== Hydroxymethylglutaryl-CoA synthase, cytoplasmic (Hmgcs1) in Rattus norvegicus ==

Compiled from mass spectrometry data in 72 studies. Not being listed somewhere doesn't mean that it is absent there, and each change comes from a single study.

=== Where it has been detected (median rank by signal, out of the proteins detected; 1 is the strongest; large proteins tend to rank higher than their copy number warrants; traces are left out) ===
- oligodendrocyte precursor cells | no. 200 of 3400 (1 study)
- trigeminal ganglion | no. 260 of 4800 (1 study)
- astrocytes | no. 230 of 3700 (1 study)
- cortical neurons | no. 330 of 3300 (2 studies, 93 to 570)
- spinal cord | no. 640 of 5500 (4 studies, 320 to 940)
- cardiac fibroblasts | no. 480 of 2800 (1 study)
- medial prefrontal cortex | no. 720 of 4500 (1 study)
- PC12 cells | no. 720 of 3600 (3 studies, 650 to 1700)
- heart primordium | no. 1000 of 7200 (1 study)
- cultured neuronal cells | no. 1000 of 6300 (1 study)
- INS-1 832/13 cells | no. 720 of 3200 (1 study)
- nucleus accumbens | no. 1000 of 5900 (2 studies, 550 to 1500)
- liver | no. 760 of 3300 (12 studies, middle half 360 to 1000)
- C6 cells | no. 500 of 1300 (1 study)
- primitive heart tube | no. 1200 of 7100 (1 study)
- INS-1E cells | no. 1800 of 10000 (1 study)
- prostate | no. 1100 of 3900 (1 study)
- frontal cortex | no. 1400 of 5800 (2 studies, 1200 to 1500)
- brain | no. 1000 of 3000 (8 studies, middle half 430 to 1400)
- INS-1 cells | no. 1400 of 5000 (1 study)
- medial amygdala | no. 1300 of 4500 (1 study)
- spermatids | no. 1300 of 4200 (1 study)
- lateral septum | no. 1200 of 3800 (1 study)
- spinal dorsal horn | no. 840 of 1700 (1 study)
- hippocampus | no. 1400 of 4600 (8 studies, middle half 1200 to 1700)
- testis | no. 1200 of 3000 (4 studies, 77 to 2100)
- cerebellar white matter | no. 1600 of 4900 (1 study)
- spermatocytes | no. 1500 of 4300 (1 study)
- primary hepatocytes | no. 1100 of 2200 (1 study)
- Sertoli cells | no. 1600 of 4400 (1 study)
- visual cortex | no. 1200 of 1900 (1 study)
- cardiomyocytes | no. 1700 of 4000 (3 studies, 520 to 2400)
- neocortex | no. 1600 of 3300 (1 study)
- kidney | no. 1700 of 2700 (3 studies, 1100 to 5100)
- cerebral cortex | no. 2300 of 3900 (1 study)
- bone marrow mesenchymal stromal cells | no. 3300 of 7300 (1 study)
- cerebellum molecular layer | no. 2800 of 5100 (1 study)
- atrial cardiomyocytes | no. 2800 of 4400 (1 study)
- lung | no. 4000 of 7600 (2 studies, 3100 to 4900)
- heart | no. 3800 of 6700 (1 study)

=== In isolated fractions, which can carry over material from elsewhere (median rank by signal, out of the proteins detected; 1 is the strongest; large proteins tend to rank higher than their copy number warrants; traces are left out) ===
- cultured neurons, membranes | no. 420 of 2300 (1 study)
- INS-1E cells, cytoplasm | no. 850 of 6800 (1 study)
- cultured neuronal cells, culture medium | no. 660 of 2900 (1 study)
- liver, microsomes | no. 1000 of 5400 (1 study)
- hippocampus, synaptoneurosomes | no. 900 of 3800 (1 study)
- frontal cortex, synaptosomes | no. 1600 of 6700 (1 study)

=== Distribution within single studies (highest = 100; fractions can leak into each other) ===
- liver 100, brain 35, testis 8, lung 5, down to kidney 4
- testis 100, skeletal muscle 68, lung 50, kidney 35
- tumor cell spheroids 100, angiotumoroids 32, microvascular fragment spheroids 18
- fractions of INS-1E cells: cytoplasm 100, whole 31, nucleus 2, membranes 1

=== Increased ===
- angiotumoroids of primary rat breast tumor cells co-cultured with adipose-derived microvascular fragments in low-attachment culture vs spheroids of rat adipose-derived microvascular fragments grown in low-attachment culture | angiotumoroid (tumor cells plus microvascular fragments) vs microvascular fragment spheroid | 1.8× (n=4)
- membrane-enriched fraction of rat L6 myoblast cell line differentiated into myotubes | 3 days of differentiation vs undifferentiated myoblasts | 1.6× (n=3)
- membrane-enriched fraction of rat L6 myoblast cell line differentiated into myotubes | 7-day myotubes vs undifferentiated myoblasts | 1.3× (n=3)
- lung tissue of rats | 24 h after oleic acid vs before treatment | 2.8× (n=3)
- neonatal rat ventricular myocytes in culture | Tbx18 transduction vs GFP transduction | 1.9× (n=5)

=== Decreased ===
- angiotumoroids of primary rat breast tumor cells co-cultured with adipose-derived microvascular fragments in low-attachment culture vs spheroids of primary rat breast tumor cells grown in low-attachment culture | angiotumoroid (tumor cells plus microvascular fragments) vs tumor cell spheroid | 2.9× (n=4)
- right brain hemisphere of postnatal day 7 Wistar rat pups | hypoxia-ischemia with placebo vs sham surgery | 1.9× (n=12)
- hippocampus of young (1.5-month-old) male rats | NHE6 knockout vs wild type | 1.3× (n=7)
- rat INS-1E insulinoma cells | thapsigargin 200 nM (16 h) vs untreated | 3.8× (n=2)
- rat INS-1E insulinoma cells | thapsigargin 200 nM (24 h) vs untreated | 6.5× (n=2)
- rat INS-1E insulinoma cells | palmitate 0.4 mM (24 h) vs untreated | 1.8× (n=2)
- primary oligodendrocyte precursor cells from neonatal rat cortex, differentiated in culture | 6 days of differentiation vs undifferentiated | 1.6× (n=2)
- primary cells from DMBA-induced mammary tumours of female Wistar rats, expanded in culture | 3D spheroid culture vs 2D monolayer culture | 2× (n=5)

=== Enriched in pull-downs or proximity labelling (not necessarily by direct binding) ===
- anti-AKAP2 immunoprecipitations from primary rat cardiac fibroblasts | AKAP2 immunoprecipitation vs control IgG | quantified only in AKAP2 IP (n=3)

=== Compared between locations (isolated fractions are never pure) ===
- Rattus norvegicus | brain vs liver | 2.9× lower (n=3)
- Rattus norvegicus INS-1E cells | cytoplasm vs total lysate | 2.3× higher (n=3)
- Rattus norvegicus INS-1E cells | membrane fraction vs total lysate | 26× lower (n=3)
- Rattus norvegicus INS-1E cells | nucleus vs total lysate | 18× lower (n=3)
- Rattus norvegicus | kidney vs liver | 18× lower (n=3)
- Rattus norvegicus | liver vs brain | 2.7× higher (n=8, technical repeats)
- Rattus norvegicus | skeletal muscle vs liver, both fresh frozen | 8.5× lower (n=4)
- Rattus norvegicus | leg muscle vs kidney | 2.1× higher (n=4)
- Rattus norvegicus | testis vs liver, both fresh frozen | 4.3× lower (n=4)
- Rattus norvegicus | testis vs kidney | 2.9× higher (n=4)